MHPG sulfate

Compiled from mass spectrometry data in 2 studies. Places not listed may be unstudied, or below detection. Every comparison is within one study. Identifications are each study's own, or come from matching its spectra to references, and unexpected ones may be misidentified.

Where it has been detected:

- cerebrospinal fluid (Homo sapiens) | 1 study

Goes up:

- immediately after 90-minute run vs before run, in plasma of young adult volunteers: 1.7x (n=19)
- 60 min after 90-minute run vs before run, in plasma of young adult volunteers: 1.6x (n=19)